## Dmel\CG6055 (RE43931p) in Drosophila melanogaster

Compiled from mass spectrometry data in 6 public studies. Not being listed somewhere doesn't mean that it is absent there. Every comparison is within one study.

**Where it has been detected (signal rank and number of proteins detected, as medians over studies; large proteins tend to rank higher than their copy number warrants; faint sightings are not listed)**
- female reproductive tract: no. 300 of 1700 (1 study)
- head: no. 1700 of 5300 (3 studies, 680 to 4500)
- flight muscle: no. 1400 of 2200 (1 study)

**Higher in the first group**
- heterozygous atg2 mutation vs mtDNA mutator alone [whole third instar Drosophila melanogaster larvae]: 1.9-fold (n=4)